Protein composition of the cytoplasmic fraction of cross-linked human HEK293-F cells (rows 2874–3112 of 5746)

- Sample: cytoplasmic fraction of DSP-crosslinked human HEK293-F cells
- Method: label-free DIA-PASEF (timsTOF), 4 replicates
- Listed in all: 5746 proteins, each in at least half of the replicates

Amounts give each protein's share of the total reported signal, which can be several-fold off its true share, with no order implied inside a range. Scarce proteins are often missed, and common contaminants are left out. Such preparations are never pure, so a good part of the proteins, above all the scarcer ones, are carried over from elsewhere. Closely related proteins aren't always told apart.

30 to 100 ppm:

| gene | accession | name | usual location |
| --- | --- | --- | --- |
| AAR2 | Q9Y312 | Protein AAR2 homolog |  |
| ABR | I3L4Y1 | Active breakpoint cluster region-related protein |  |
| ABRACL | Q9P1F3 | Costars family protein ABRACL |  |
| AFG2B | Q9BVQ7 | ATPase family gene 2 protein homolog B | cytoplasm and cytoskeleton |
| AKAP13 | Q12802 | A-kinase anchor protein 13 | cytoplasm and cytosol |
| AMZ2 | Q86W34 | Archaemetzincin-2 |  |
| ANAPC2 | Q9UJX6 | Anaphase-promoting complex subunit 2 |  |
| ANAPC5 | Q9UJX4 | Anaphase-promoting complex subunit 5 | nucleus and cytoplasm |
| ATP13A1 | Q9HD20 | Endoplasmic reticulum transmembrane helix translocase | endoplasmic reticulum |
| ATP5ME | P56385 | ATP synthase F(0) complex subunit e, mitochondrial | mitochondrion |
| ATP6V0D1 | P61421 | V-type proton ATPase subunit d 1 | membrane and lysosome |
| AUP1 | Q9Y679 | Lipid droplet-regulating VLDL assembly factor AUP1 | endoplasmic reticulum and lipid droplet |
| B4DLN1 | B4DLN1 | Mitochondrial dicarboxylate carrier |  |
| BCAS3 | Q9H6U6 | BCAS3 microtubule associated cell migration factor | nucleus and cytoplasm |
| BCS1L | Q9Y276 | Mitochondrial chaperone BCS1 | mitochondrion |
| BRD2 | P25440 | Bromodomain-containing protein 2 | nucleus and chromosome |
| CCDC93 | Q567U6 | Coiled-coil domain-containing protein 93 | early endosome |
| CD44 | P16070 | CD44 antigen | cell membrane and cell projection |
| CD47 | Q08722 | Leukocyte surface antigen CD47 | cell membrane |
| CDK11B | P21127 | Cyclin-dependent kinase 11B | cytoplasm and nucleus |
| CHAF1A | Q13111 | Chromatin assembly factor 1 subunit A | nucleus |
| CNOT7 | Q9UIV1 | CCR4-NOT transcription complex subunit 7 | nucleus and cytoplasm |
| COMMD1 | Q8N668 | COMM domain-containing protein 1 | nucleus and cytoplasm |
| CRAT | P43155 | Carnitine O-acetyltransferase | endoplasmic reticulum and peroxisome |
| CRNKL1 | Q9BZJ0 | Crooked neck-like protein 1 | nucleus |
| DIMT1 | Q9UNQ2 | Dimethyladenosine transferase | nucleus and nucleoplasm |
| DIP2B | Q9P265 | Disco-interacting protein 2 homolog B | cell projection and dendrite |
| DIS3L2 | Q8IYB7 | DIS3-like exonuclease 2 | cytoplasm and p-body |
| DNAJC13 | O75165 | DnaJ homolog subfamily C member 13 | early endosome and early endosome membrane |
| EARS2 | Q5JPH6 | Nondiscriminating glutamyl-tRNA synthetase EARS2, mitochondrial | mitochondrion |
| EDRF1 | Q3B7T1 | Erythroid differentiation-related factor 1 | nucleus |
| ELMO2 | Q96JJ3 | Engulfment and cell motility protein 2 | cytoplasm and cytosol |
| EPB41 | P11171 | Protein 4.1 | cytoplasm and cytoskeleton |
| EPHA2 | P29317 | Ephrin type-A receptor 2 | cell membrane and cell projection |
| EXOC5 | O00471 | Exocyst complex component 5 | cytoplasm and midbody |
| EXOSC1 | Q9Y3B2 | Exosome complex component CSL4 | nucleus and nucleolus |
| FASTKD5 | Q7L8L6 | FAST kinase domain-containing protein 5, mitochondrial | mitochondrion |
| FKBP7 | Q9Y680 | Peptidyl-prolyl cis-trans isomerase FKBP7 | endoplasmic reticulum |
| FPGT | A0A0S2Z5C6 | Fucose-1-phosphate guanylyltransferase |  |
| GATD1 | Q8NB37 | Glutamine amidotransferase-like class 1 domain-containing protein 1 | secreted and early endosome |
| GLDC | P23378 | Glycine dehydrogenase (decarboxylating), mitochondrial | mitochondrion |
| GMPR | P36959 | GMP reductase 1 |  |
| GNPDA2 | Q8TDQ7 | Glucosamine-6-phosphate deaminase 2 | cytoplasm |
| GOLPH3L | Q9H4A5 | Golgi phosphoprotein 3-like | Golgi |
| GRIPAP1 | Q4V328 | GRIP1-associated protein 1 | early endosome membrane and recycling endosome membrane |
| GTF3C1 | Q12789 | General transcription factor 3C polypeptide 1 | nucleus |
| HAUS5 | O94927 | HAUS augmin-like complex subunit 5 | cytoplasm and cytoskeleton |
| HDAC1 | Q13547 | Histone deacetylase 1 | nucleus |
| HDAC6 | Q9UBN7 | Protein deacetylase HDAC6 | cytoplasm and cytoskeleton |
| HDDC3 | Q8N4P3 | Guanosine-3',5'-bis(diphosphate) 3'-pyrophosphohydrolase MESH1 |  |
| HERC5 | Q9UII4 | E3 ISG15--protein ligase HERC5 | cytoplasm and perinuclear region |
| HGH1 | Q9BTY7 | Protein HGH1 homolog |  |
| HMCES | Q96FZ2 | Abasic site processing protein HMCES | chromosome |
| HMGN1 | P05114 | Non-histone chromosomal protein HMG-14 | nucleus and cytoplasm |
| INPP4A | Q96PE3 | Inositol polyphosphate-4-phosphatase type I A | early endosome membrane and recycling endosome membrane |
| ISOC2 | Q96AB3 | Isochorismatase domain-containing protein 2 | cytoplasm and nucleus |
| ISY1 | Q9ULR0 | Pre-mRNA-splicing factor ISY1 homolog | nucleus |
| IVNS1ABP | Q9Y6Y0 | Influenza virus NS1A-binding protein | cytoplasm and cytoskeleton |
| KIF1B | O60333 | Kinesin-like protein KIF1B | cytoplasm and cytoskeleton |
| KLHDC4 | Q8TBB5 | Kelch domain-containing protein 4 |  |
| KNSTRN | Q9Y448 | Small kinetochore-associated protein | nucleus and chromosome |
| L3HYPDH | Q96EM0 | Trans-3-hydroxy-L-proline dehydratase |  |
| LMF2 | Q9BU23 | Lipase maturation factor 2 | endoplasmic reticulum |
| LRRFIP2 | Q9Y608 | Leucine-rich repeat flightless-interacting protein 2 |  |
| LSM1 | O15116 | U6 snRNA-associated Sm-like protein LSm1 | cytoplasm and p-body |
| LUC7L | Q9NQ29 | Putative RNA-binding protein Luc7-like 1 |  |
| LYAR | Q9NX58 | Cell growth-regulating nucleolar protein | nucleus and nucleolus |
| MDN1 | Q9NU22 | Midasin | nucleus and nucleolus |
| MEMO1 | Q9Y316 | Protein MEMO1 |  |
| MGST3 | O14880 | Glutathione S-transferase 3, mitochondrial | mitochondrion |
| MMGT1 | Q8N4V1 | ER membrane protein complex subunit 5 | endoplasmic reticulum and Golgi |
| MOB3A | Q96BX8 | MOB kinase activator 3A |  |
| MPP2 | Q14168 | MAGUK p55 subfamily member 2 | cytoplasm and cytoskeleton |
| MPRIP | A0A494BZV2 | Myosin phosphatase Rho-interacting protein |  |
| MRPL23 | Q16540 | Large ribosomal subunit protein uL23m | mitochondrion |
| MRPL38 | Q96DV4 | Large ribosomal subunit protein mL38 | mitochondrion |
| MRPL48 | Q96GC5 | Large ribosomal subunit protein mL48 | mitochondrion |
| MRPL9 | Q9BYD2 | Large ribosomal subunit protein bL9m | mitochondrion |
| MTMR14 | Q8NCE2 | Phosphatidylinositol-3,5-bisphosphate 3-phosphatase MTMR14 | cytoplasm |
| NAGLU | P54802 | Alpha-N-acetylglucosaminidase | lysosome |
| NAPG | Q99747 | Gamma-soluble NSF attachment protein | membrane and Golgi |
| NDC1 | Q9BTX1 | Nucleoporin NDC1 | nucleus and nuclear pore complex |
| NDUFAF4 | Q9P032 | NADH dehydrogenase [ubiquinone] 1 alpha subcomplex assembly factor 4 | mitochondrion and membrane |
| NDUFS6 | O75380 | NADH dehydrogenase [ubiquinone] iron-sulfur protein 6, mitochondrial | mitochondrion |
| NEDD4L | Q96PU5 | E3 ubiquitin-protein ligase NEDD4-like | cytoplasm and Golgi |
| NFKBIB | Q15653 | NF-kappa-B inhibitor beta | cytoplasm and nucleus |
| NOSIP | Q9Y314 | Nitric oxide synthase-interacting protein | cytoplasm and nucleus |
| NR2C2AP | Q86WQ0 | Nuclear receptor 2C2-associated protein | nucleus |
| NUBPL | Q8TB37 | Iron-sulfur cluster transfer protein NUBPL | mitochondrion |
| ORC2 | Q13416 | Origin recognition complex subunit 2 | nucleus |
| ORC3 | Q9UBD5 | Origin recognition complex subunit 3 | nucleus and chromosome |
| OSBPL1A | Q9BXW6 | Oxysterol-binding protein-related protein 1 | late endosome |
| OSBPL3 | Q9H4L5 | Oxysterol-binding protein-related protein 3 | endoplasmic reticulum and cytoplasm |
| PABIR2 | G1UD79 | PABIR family member 2 |  |
| PACS1 | Q6VY07 | Phosphofurin acidic cluster sorting protein 1 | Golgi |
| PACSIN3 | Q9UKS6 | Protein kinase C and casein kinase substrate in neurons protein 3 | cytoplasm and cell membrane |
| PBX2 | P40425 | Pre-B-cell leukemia transcription factor 2 | nucleus |
| PELP1 | Q8IZL8 | Proline-, glutamic acid- and leucine-rich protein 1 | nucleus and nucleolus |
| PFDN4 | Q9NQP4 | Prefoldin subunit 4 | nucleus and cytoplasm |
| PGM2L1 | Q6PCE3 | Glucose 1,6-bisphosphate synthase | cytoplasm and cytosol |
| PIP4K2B | P78356 | Phosphatidylinositol 5-phosphate 4-kinase type-2 beta | endoplasmic reticulum and cell membrane |
| POLR3A | O14802 | DNA-directed RNA polymerase III subunit RPC1 | nucleus and cytoplasm |
| POLR3B | Q9NW08 | DNA-directed RNA polymerase III subunit RPC2 | nucleus and cytoplasm |
| POLR3D | P05423 | DNA-directed RNA polymerase III subunit RPC4 | nucleus |
| POLR3F | Q9H1D9 | DNA-directed RNA polymerase III subunit RPC6 | nucleus |
| PPP2CB | P62714 | Serine/threonine-protein phosphatase 2A catalytic subunit beta isoform | cytoplasm and nucleus |
| PRKACB | P22694 | cAMP-dependent protein kinase catalytic subunit beta | cytoplasm and cell membrane |
| PRKD2 | Q9BZL6 | Serine/threonine-protein kinase D2 | cytoplasm and cell membrane |
| PRPF40A | O75400 | Pre-mRNA-processing factor 40 homolog A | nucleus |
| PSME3IP1 | Q9GZU8 | PSME3-interacting protein | nucleus |
| PTRH1 | Q86Y79 | Peptidyl-tRNA hydrolase |  |
| PUS7 | Q96PZ0 | Pseudouridylate synthase 7 homolog | nucleus |
| R3HCC1 | Q9Y3T6 | R3H and coiled-coil domain-containing protein 1 |  |
| RAF1 | P04049 | RAF proto-oncogene serine/threonine-protein kinase | cytoplasm and cell membrane |
| RASA1 | P20936 | Ras GTPase-activating protein 1 | cytoplasm |
| RBBP5 | Q15291 | Retinoblastoma-binding protein 5 | nucleus |
| RER1 | O15258 | Protein RER1 | Golgi |
| RGS10 | O43665 | Regulator of G-protein signaling 10 | cytoplasm and cytosol |
| RIOX2 | Q8IUF8 | Ribosomal oxygenase 2 | nucleus and nucleolus |
| RNASET2 | O00584 | Ribonuclease T2 | secreted and lysosome |
| RNF123 | Q5XPI4 | E3 ubiquitin-protein ligase RNF123 | cytoplasm |
| RPL26L1 | Q9UNX3 | Ribosomal protein uL24-like |  |
| SART1 | O43290 | U4/U6.U5 tri-snRNP-associated protein 1 | nucleus |
| SBF1 | A0A8I5KTI7 | SET binding factor 1 |  |
| SCAF4 | O95104 | SR-related and CTD-associated factor 4 | nucleus |
| SCLY | Q96I15 | Selenocysteine lyase | cytoplasm and cytosol |
| SDF4 | Q9BRK5 | 45 kDa calcium-binding protein | Golgi and cytoplasm |
| SEC62 | Q99442 | Translocation protein SEC62 | endoplasmic reticulum |
| SLC30A7 | Q8NEW0 | Zinc transporter 7 | Golgi and cytoplasmic vesicle |
| SLC37A3 | Q8NCC5 | Sugar phosphate exchanger 3 | endoplasmic reticulum and lysosome |
| SMARCE1 | Q969G3 | SWI/SNF-related matrix-associated actin-dependent regulator of chromatin subfamily E member 1 | nucleus |
| SMURF1 | Q9HCE7 | E3 ubiquitin-protein ligase SMURF1 | cytoplasm and cell membrane |
| SNTB1 | Q13884 | Beta-1-syntrophin | cell membrane and sarcolemma |
| SPRYD4 | Q8WW59 | SPRY domain-containing protein 4 |  |
| SQLE | Q14534 | Squalene monooxygenase | microsome membrane and endoplasmic reticulum |
| SRA1 | Q9HD15 | Steroid receptor RNA activator 1 | nucleus and cytoplasm |
| STAM2 | O75886 | Signal transducing adapter molecule 2 | cytoplasm and early endosome membrane |
| STXBP3 | O00186 | Syntaxin-binding protein 3 | cytoplasm and cytosol |
| TARBP2 | Q15633 | RISC-loading complex subunit TARBP2 | cytoplasm and perinuclear region |
| TERF2IP | Q9NYB0 | Telomeric repeat-binding factor 2-interacting protein 1 | nucleus and cytoplasm |
| TFB1M | Q8WVM0 | Dimethyladenosine transferase 1, mitochondrial | mitochondrion |
| TMED2 | Q15363 | Transmembrane emp24 domain-containing protein 2 | cytoplasmic vesicle membrane and cytoplasmic vesicle |
| TMX3 | Q96JJ7 | Protein disulfide-isomerase TMX3 | endoplasmic reticulum |
| TSR2 | Q969E8 | Pre-rRNA-processing protein TSR2 homolog |  |
| TTL | Q8NG68 | Tubulin--tyrosine ligase |  |
| UBTF | E9PKP7 | Nucleolar transcription factor 1 |  |
| UBXN4 | Q92575 | UBX domain-containing protein 4 | endoplasmic reticulum and nucleus |
| UFSP2 | Q9NUQ7 | Ufm1-specific protease 2 | endoplasmic reticulum and cytoplasm |
| USP13 | Q92995 | Ubiquitin carboxyl-terminal hydrolase 13 | cytoplasm |
| VAV3 | Q9UKW4 | Guanine nucleotide exchange factor VAV3 |  |
| VPS13C | Q709C8 | Intermembrane lipid transfer protein VPS13C | mitochondrion and lipid droplet |
| WDFY1 | Q8IWB7 | WD repeat and FYVE domain-containing protein 1 | early endosome |
| WDR13 | Q9H1Z4 | WD repeat-containing protein 13 | nucleus |
| WDR44 | Q5JSH3 | WD repeat-containing protein 44 | cytoplasm and cytosol |
| WDR6 | Q9NNW5 | tRNA (34-2'-O)-methyltransferase regulator WDR6 | cytoplasm |
| XAB2 | Q9HCS7 | Pre-mRNA-splicing factor SYF1 | nucleus |

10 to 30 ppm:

| symbol | accession | name | usual location |
| --- | --- | --- | --- |
| ACOT8 | O14734 | Acyl-coenzyme A thioesterase 8 | peroxisome |
| ADA | A0A8Q3SIG8 | Adenosine deaminase |  |
| ANKMY2 | Q8IV38 | Ankyrin repeat and MYND domain-containing protein 2 | cell projection and cilium |
| ARID3B | Q8IVW6 | AT-rich interactive domain-containing protein 3B | nucleus |
| ASL | P04424 | Argininosuccinate lyase |  |
| ATAD3A | Q9NVI7 | ATPase family AAA domain-containing protein 3A | mitochondrion |
| ATP2B4 | P23634 | Plasma membrane calcium-transporting ATPase 4 | cell membrane and cell projection |
| ATXN3 | P54252 | Ataxin-3 | nucleus and lysosome |
| BAIAP2L1 | Q9UHR4 | BAR/IMD domain-containing adapter protein 2-like 1 | cytoplasm and cytoskeleton |
| C15orf40 | Q8WUR7 | UPF0235 protein C15orf40 |  |
| CASP6 | P55212 | Caspase-6 | cytoplasm and nucleus |
| CASP8 | Q14790 | Caspase-8 | cytoplasm and nucleus |
| CBL | P22681 | E3 ubiquitin-protein ligase CBL | cytoplasm and cell membrane |
| CBX1 | P83916 | Chromobox protein homolog 1 | nucleus |
| CCDC117 | Q8IWD4 | Coiled-coil domain-containing protein 117 | cytoplasm and cytoskeleton |
| CDC16 | Q13042 | Cell division cycle protein 16 homolog | cytoplasm and cytoskeleton |
| CDC42BPB | Q9Y5S2 | Serine/threonine-protein kinase MRCK beta | cytoplasm and cell membrane |
| CEP97 | Q8IW35 | Centrosomal protein of 97 kDa | cytoplasm and cytoskeleton |
| CFAP298-TCP10L | A0A669KBI0 | CFAP298-TCP10L readthrough |  |
| CHERP | Q8IWX8 | Calcium homeostasis endoplasmic reticulum protein | cytoplasm and perinuclear region |
| CNOT10 | Q9H9A5 | CCR4-NOT transcription complex subunit 10 | cytoplasm and nucleus |
| COMMD4 | Q9H0A8 | COMM domain-containing protein 4 | cytoplasm and nucleus |
| CREB1 | P16220 | Cyclic AMP-responsive element-binding protein 1 | nucleus |
| CRELD2 | Q6UXH1 | Protein disulfide isomerase CRELD2 | endoplasmic reticulum |
| CST3 | P01034 | Cystatin-C | secreted |
| DST | A0A7P0T890 | Dystonin |  |
| DUS1L | Q6P1R4 | tRNA-dihydrouridine(16/17) synthase [NAD(P)(+)]-like | cytoplasm and nucleus |
| ECD | O95905 | Protein ecdysoneless homolog | cytoplasm and nucleus |
| EHHADH | Q08426 | Peroxisomal bifunctional enzyme | peroxisome |
| EIF2AK4 | Q9P2K8 | eIF-2-alpha kinase GCN2 | cytoplasm |
| ERCC2 | P18074 | General transcription and DNA repair factor IIH helicase subunit XPD | nucleus and cytoplasm |
| ERCC6L | Q2NKX8 | DNA excision repair protein ERCC-6-like | chromosome and centromere |
| ERI3 | O43414 | ERI1 exoribonuclease 3 |  |
| FAM221A | A4D161 | Protein FAM221A |  |
| FAM83H | Q6ZRV2 | Protein FAM83H | cytoplasm and cytoskeleton |
| FHOD1 | Q9Y613 | FH1/FH2 domain-containing protein 1 | cytoplasm and cytoskeleton |
| HIGD1A | Q9Y241 | HIG1 domain family member 1A, mitochondrial | mitochondrion |
| HLCS | P50747 | Biotin--protein ligase | cytoplasm and mitochondrion |
| IRF2BP1 | Q8IU81 | Interferon regulatory factor 2-binding protein 1 | nucleus |
| KYAT1 | Q16773 | Kynurenine--oxoglutarate transaminase 1 | cytoplasm and cytosol |
| L2HGDH | Q9H9P8 | L-2-hydroxyglutarate dehydrogenase, mitochondrial | mitochondrion |
| LRCH4 | O75427 | Leucine-rich repeat and calponin homology domain-containing protein 4 | cell membrane |
| LSG1 | Q9H089 | Large subunit GTPase 1 homolog | cytoplasm and endoplasmic reticulum |
| LSM14A | Q8ND56 | Protein LSM14 homolog A | cytoplasm and p-body |
| MOCS3 | O95396 | Adenylyltransferase and sulfurtransferase MOCS3 | cytoplasm and cytosol |
| MRPL13 | Q9BYD1 | Large ribosomal subunit protein uL13m | mitochondrion |
| NELFE | P18615 | Negative elongation factor E | nucleus and chromosome |
| NES | P48681 | Nestin |  |
| NT5C | Q8TCD5 | 5'(3')-deoxyribonucleotidase, cytosolic type | cytoplasm |
| NUDT19 | A8MXV4 | Acyl-coenzyme A diphosphatase NUDT19 | peroxisome |
| NUP88 | Q99567 | Nuclear pore complex protein Nup88 | nucleus and nuclear pore complex |
| PLCB3 | Q01970 | 1-phosphatidylinositol 4,5-bisphosphate phosphodiesterase beta-3 | cytoplasm and membrane |
| PNPLA6 | Q8IY17 | Patatin-like phospholipase domain-containing protein 6 | endoplasmic reticulum |
| POLG2 | Q9UHN1 | DNA polymerase subunit gamma-2 | mitochondrion |
| POP1 | Q99575 | Ribonucleases P/MRP protein subunit POP1 | nucleus and nucleolus |
| PRKAR2B | P31323 | cAMP-dependent protein kinase type II-beta regulatory subunit | cytoplasm and cell membrane |
| PURB | Q96QR8 | Transcriptional regulator protein Pur-beta | nucleus |
| RBPJ | Q06330 | Recombining binding protein suppressor of hairless | nucleus and cytoplasm |
| RCCD1 | A6NED2 | RCC1 domain-containing protein 1 | chromosome |
| RTF1 | Q92541 | RNA polymerase-associated protein RTF1 homolog | nucleus and nucleoplasm |
| SCO1 | O75880 | Protein SCO1 homolog, mitochondrial | mitochondrion |
| SDR39U1 | Q9NRG7 | Epimerase family protein SDR39U1 |  |
| SEPSECS | Q9HD40 | O-phosphoseryl-tRNA(Sec) selenium transferase | cytoplasm |
| SH3PXD2B | A1X283 | SH3 and PX domain-containing protein 2B | cytoplasm and cell projection |
| SMG8 | Q8ND04 | Nonsense-mediated mRNA decay factor SMG8 |  |
| SPG21 | Q9NZD8 | Maspardin | cytoplasm and cytosol |
| SRC | P12931 | Proto-oncogene tyrosine-protein kinase Src | cell membrane and mitochondrion |
| STX10 | O60499 | Syntaxin-10 | Golgi |
| TM9SF2 | Q99805 | Transmembrane 9 superfamily member 2 | endosome membrane and Golgi |
| TMEM214 | Q6NUQ4 | Transmembrane protein 214 | endoplasmic reticulum |
| TMEM230 | Q96A57 | Transmembrane protein 230 | membrane and Golgi |
| TMTC3 | Q6ZXV5 | Protein O-mannosyl-transferase TMTC3 | membrane and endoplasmic reticulum |
| TMX2 | Q9Y320 | Thioredoxin-related transmembrane protein 2 | endoplasmic reticulum and mitochondrion |
| TNFRSF10B | O14763 | Tumor necrosis factor receptor superfamily member 10B | membrane |
| TRMT11 | Q7Z4G4 | tRNA (guanine(10)-N(2))-methyltransferase TRMT11 | cytoplasm |
| TTF2 | Q9UNY4 | Transcription termination factor 2 | cytoplasm and nucleus |
| TUT4 | Q5TAX3 | Terminal uridylyltransferase 4 | nucleus and cytoplasm |
| VRK3 | Q8IV63 | Serine/threonine-protein kinase VRK3 | nucleus and cytoplasm |
| XIAP | P98170 | E3 ubiquitin-protein ligase XIAP | cytoplasm and nucleus |
| ZBTB8OS | Q8IWT0 | Protein archease |  |
| ZNF598 | Q86UK7 | E3 ubiquitin-protein ligase ZNF598 | cytoplasm and cytosol |
| ZWILCH | Q9H900 | Protein zwilch homolog | chromosome and centromere |
| ZZEF1 | O43149 | Zinc finger ZZ-type and EF-hand domain-containing protein 1 |  |